## Homo sapiens NR2C1 (Nuclear receptor subfamily 2 group C member 1)

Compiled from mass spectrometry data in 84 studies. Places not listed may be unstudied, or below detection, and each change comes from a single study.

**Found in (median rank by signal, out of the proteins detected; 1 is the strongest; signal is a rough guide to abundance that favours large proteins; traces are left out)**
• blastocyst | no. 500 of 5800 (1 study)
• iPSC-derived neural stem cells | no. 820 of 1500 (1 study)
• Huh7 cells (Homo sapiens with Dengue virus) | no. 910 of 1800 (1 study)
• Huh7 cells (Homo sapiens with Poliovirus) | no. 920 of 1800 (1 study)
• iPSC-derived neural stem cells (Homo sapiens with Dengue virus) | no. 880 of 1500 (1 study)
• iPSC-derived neural stem cells (Homo sapiens with Zika virus) | no. 930 of 1500 (1 study)
• Huh7 cells (Homo sapiens with Zika virus) | no. 1100 of 1800 (1 study)
• hESC-derived organoids | no. 2600 of 7200 (1 study)
• LPS141 cells | no. 2900 of 8200 (1 study)
• OV231 cells | no. 2800 of 7200 (1 study)
• BLM cells | no. 3200 of 7700 (1 study)
• OVCAR-3 cells | no. 3300 of 7300 (1 study)
• PEO1 cells | no. 3100 of 6300 (1 study)
• BeWo b30 cells | no. 2300 of 3300 (1 study)
• D283 Med cells | no. 3900 of 9600 (1 study)
• A431 cells | no. 3700 of 7900 (1 study)
• SK-MEL-147 cells | no. 3800 of 8000 (1 study)
• Ishikawa cells | no. 3700 of 6800 (1 study)
• Jurkat cells | no. 3900 of 7600 (2 studies, 3100 to 4700)
• HEK293 cells | no. 4400 of 9000 (5 studies, 3800 to 6300)
• OV81.2 cells | no. 4000 of 7200 (1 study)
• induced pluripotent stem cells | no. 4500 of 8800 (4 studies, 2900 to 5800)
• NCI-H2030 cells | no. 3900 of 6200 (1 study)
• embryonic stem cells | no. 4700 of 9000 (3 studies, 4200 to 6100)
• cultured cancer cells | no. 4700 of 8300 (1 study)
• SK-MEL-2 cells | no. 4700 of 8000 (1 study)
• PANC-1 cells | no. 4800 of 8400 (1 study)
• T-REx-293 cells | no. 5000 of 8900 (1 study)
• SEM cells | no. 4800 of 8100 (1 study)
• iPSC-derived cardiomyocytes | no. 5600 of 11000 (1 study)
• KYSE-270 cells | no. 4900 of 8300 (1 study)
• DLD-1 cells | no. 4400 of 6700 (2 studies, 2500 to 6400)
• HT-1080 cells | no. 5000 of 8200 (1 study)
• HEK293 Flp-In cells | no. 5000 of 8400 (1 study)
• HEK293T cells | no. 4700 of 7200 (7 studies, 4100 to 6700)
• EBC-1 cells | no. 4600 of 7100 (1 study)
• lentoid bodies | no. 5200 of 8700 (1 study)
• MCF7 cells | no. 5300 of 8300 (2 studies, 4400 to 6100)
• embryoid bodies | no. 5600 of 9500 (1 study)
• HCT116 cells | no. 5000 of 7400 (2 studies, 2400 to 7500)
• NCI-H1975 cells | no. 5200 of 7900 (1 study)
• HepG2 cells | no. 5400 of 8200 (1 study)
• NCI-H929 cells | no. 5700 of 8500 (1 study)
• HMC3 cells | no. 5600 of 8100 (2 studies, 5500 to 5600)
• Huh7 cells | no. 6200 of 9800 (3 studies, 960 to 6600)
• U2OS cells | no. 6000 of 8700 (3 studies, 2300 to 6700)
• 1321N1 cells | no. 6900 of 11000 (1 study)
• LS180 cells | no. 7200 of 11000 (1 study)
• SK-MEL-28 cells | no. 7500 of 11000 (1 study)

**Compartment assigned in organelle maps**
• nucleus | NCI-H2009 cells, HEK293 cells
• nucleoplasm | HEK293 cells
• nucleus, including speckles | MCF7 cells

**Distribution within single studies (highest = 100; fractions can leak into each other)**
• LPS141 cells 100, NCI-H2030 cells 84, Jurkat cells 82, BLM cells 79, down to NCI-H1975 cells 28
• fractions of neural stem cells: nucleus 100, whole 28, cytosol 19

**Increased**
• human HCT116 cells with auxin-inducible degron-tagged UPF1 | auxin-induced UPF1 depletion (12 h) vs DMSO | 1.5-fold (n=3)
• human HCT116 cells with auxin-inducible degron-tagged UPF1 | auxin-induced UPF1 depletion (18 h) vs DMSO | 1.6-fold (n=5)
• human induced pluripotent stem cells 201B7 vs human dermal fibroblasts HDF1388 in culture | iPSC 201B7 vs parental dermal fibroblasts | 3.9-fold (n=3)
• human Ff-I01 iPSCs differentiated into hepatocyte-like cells in 2D culture | day 21 of differentiation vs day 0 iPSCs | 2.2-fold (n=3)
• early-stage non-small cell lung cancer tumours | large cell neuroendocrine carcinoma vs adenocarcinoma | 1.4-fold (n=10)

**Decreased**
• human A375 melanoma cells | vemurafenib (24 h) vs untreated | 1.8-fold (n=3)
• human HCC827 lung adenocarcinoma cells | gefitinib-resistant HCC827/GR vs parental HCC827 | 3.1-fold (n=3)
• human HEK293 wild-type cells | hypoxia (1% O2, 1 week) vs normoxia (21% O2) | 1.6-fold (n=3)
• human HEK293T cells | chronic heat stress 39 °C for 4 days vs 37 °C, wild type | 1.7-fold (n=3)
• human HFFF-TERT telomerase-immortalised foreskin fibroblasts | MVA infection with cytosine arabinoside (18 h) vs mock-infected | 1.5-fold (n=2)
• NP-40-insoluble fraction of human IMR90 lung fibroblasts | replicative senescent vs proliferative, both ATP-supplemented | 1.5-fold (n=4)
• proliferative early-passage human IMR90 lung fibroblasts | Inflachromene (5 days) vs untreated | 2-fold (n=3)
• proliferative early-passage human IMR90 lung fibroblasts | DMAG-17 (3 days) vs untreated | quantified only in untreated (n=3)
• induced hepatocytes differentiated from human iPSCs in culture vs human induced pluripotent stem cells | induced hepatocytes vs iPSCs, both control | 2.6-fold (n=5)
• H9 human embryonic stem cells differentiating into induced neurons by NGN2 induction | day 1 vs day 0 of neuronal differentiation | 1.3-fold (n=2)
• human iPSC-derived endothelial cells vs human induced pluripotent stem cells | iPSC-derived endothelial cells (day 21) vs undifferentiated iPSCs | quantified only in iPSC (n=3)
• human induced pluripotent stem cells differentiated into keratinocytes in culture | day 17 of differentiation vs day 0 | 2.3-fold (n=5)
• human KOLF2.1J iPSCs differentiated into neurons in culture | day 10 of neuronal differentiation vs undifferentiated iPSCs | 2.1-fold (n=5)
• human KOLF2.1J iPSCs differentiated into neurons in culture | day 14 of neuronal differentiation vs undifferentiated iPSCs | 2.7-fold (n=5)
• human KOLF2.1J iPSCs differentiated into neurons in culture | day 21 of neuronal differentiation vs undifferentiated iPSCs | 3.3-fold (n=5)
• human KOLF2.1J iPSCs differentiated into neurons in culture | day 28 of neuronal differentiation vs undifferentiated iPSCs | 2.8-fold (n=5)
• human MDA-MB-231 breast cancer cells | palbociclib (7 days) vs DMSO, in serum-containing medium | 1.6-fold (n=2)
• human MDA-MB-231 breast cancer cells | palbociclib (7 days) vs DMSO, serum-free medium for the last 24 h | 1.6-fold (n=3)
• human PANC-1 pancreatic cancer cells | RMC-7977 (24 h) vs DMSO | 1.5-fold (n=3)
• human SH-SY5Y neuroblastoma cells | differentiation for 10 days vs undifferentiated, wild type | 1.6-fold (n=3)
• human SW1222 colorectal cancer cells | acidic pH 6.4 vs pH 7.4, both in hypoxia | 2.3-fold (n=3)
• PMA-differentiated human THP-1 macrophages | MVA infection (12 h) vs mock-infected (12 h) | 2-fold (n=2)
• PMA-differentiated human THP-1 macrophages | MVA infection with cytosine arabinoside (12 h) vs mock-infected (12 h) | 1.5-fold (n=2)
• PMA-differentiated human THP-1 macrophages | heat-inactivated MVA (12 h) vs mock-infected (12 h) | 1.5-fold (n=2)
• human naive pluripotent stem cells differentiated in 2D culture toward trophectoderm | 2% DMSO vs N2B27 medium without DMSO | 1.6-fold
• human U2OS cells | EL133 vs DMSO | 2-fold (n=4)
• human U2OS cells | EL133 vs Bardoxolone | 2.3-fold (n=4)

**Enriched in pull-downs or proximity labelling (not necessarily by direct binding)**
• BirA fusion streptavidin pull-downs from human CTV-1 cells | PU.1-BirA vs NLS-BirA | 3.7-fold (n=3)
• BirA fusion streptavidin pull-downs from human CTV-1 cells | PU.1 ΔQ-BirA vs NLS-BirA | 2.8-fold (n=3)
• streptavidin pull-downs from human HEK293 cells | EHMT2-BirA*Flag pull-down vs BirA*Flag alone | 4.6-fold (n=3)
• Strep affinity pull-downs from human HEK293T cells | TwinStrep-AMPK alpha1 pull-down vs vector control pull-down | quantified only in AMPK alpha1 bait (n=3)
• streptavidin pull-downs of biotinylated proteins from human HEK293T cells expressing miniTurbo fusions | MAFG miniTurbo pull-down (DMSO) vs NLS-miniTurbo control | quantified only in MAFG DMSO (n=2)
• neutravidin pull-downs of biotinylated proteins from human NB4 cells expressing BirA ligase | C/EBPα p42-BirA vs BirA alone | 11-fold (n=8)
• neutravidin pull-downs of biotinylated proteins from human NB4 cells expressing BirA ligase | C/EBPα p30-BirA vs BirA alone | 6.3-fold (n=4)
• streptavidin pull-downs from human U2OS cell lines stably expressing TurboID constructs | TurboID-PML wild type vs TurboID alone | quantified only in PML WT (n=3)
• streptavidin pull-downs of BirA*-ZNF524 from nuclear extracts of human U2OS cells | BirA*-ZNF524 wild type vs BirA*-ZNF524 ZF2 mutant proximity labeling | quantified only in ZNF524 WT (n=4)
• streptavidin pull-downs from human U2OS cells expressing myc-BirA* constructs | myc-BirA*-TLE3 proximity labelling vs myc-BirA* alone | 2.7-fold (n=2)

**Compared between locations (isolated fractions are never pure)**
• Homo sapiens CD4+ T cells | nucleus vs cytosol, resting cells | 3.1-fold higher (n=3)
• Homo sapiens HEK293F cells | nuclear fraction vs cytoplasmic fraction | quantified only in nucleus input (n=4)
• human neural stem cells | nucleus vs whole cell input | 3.1-fold higher (n=4)
• human neural stem cells | nucleus vs cytosol | 4.8-fold higher (n=4)

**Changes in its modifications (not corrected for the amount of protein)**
• K196 acetylation (P13056): human HAP1 cells | HDAC3 knockout with catalytically inactive HDAC3 vs wild type | 1.4-fold higher (n=3)
• S215 phosphorylation (P13056): human BT-474 cells | 10% serum (10 min) vs untreated | 32-fold higher (n=4)
• S215 phosphorylation (P13056): human cardiac myocytes (HCM) in culture | 10% serum (10 min) vs untreated | 3.3-fold higher (n=4)
• S215 phosphorylation (P13056): human DLD-1 cells | 10% serum (10 min) vs untreated | 3.1-fold higher (n=4)
• S215 phosphorylation (P13056): human HCT116 cells | Salmonella infection (30 min) vs uninfected | 4.1-fold higher (n=3)
• S215 phosphorylation (P13056): human HCT116 cells | Salmonella infection (2 h) vs uninfected | 2.2-fold higher (n=3)
• S215 phosphorylation (P13056): human HCT116 cells | Salmonella infection for 2 h vs 30 min | 1.9-fold lower (n=3)
• S215 phosphorylation (P13056): human liver cancer cells | PIM3 overexpression vs control | 2.3-fold lower (n=3)
• S264 phosphorylation (P13056): human SU-DHL-4 cells | additional 10% serum (10 min) vs untreated | 8-fold lower (n=4)
• S64 phosphorylation (P13056): human RPE-1 retinal pigment epithelial cells | DYRK1A(WT)-SFB overexpression vs parental | 2.4-fold lower (n=4)
• S64 phosphorylation (P13056): human RPE-1 retinal pigment epithelial cells | kinase-dead DYRK1A(K188R)-SFB vs wild-type DYRK1A-SFB overexpression | 2.1-fold higher (n=4)
• T218 phosphorylation (P13056): human HaCaT cells | 10% serum (10 min) vs untreated | 8.4-fold higher (n=4)
• T218 phosphorylation (P13056): human ML-1 cells | 10% serum (10 min) vs untreated | 1.5-fold higher (n=4)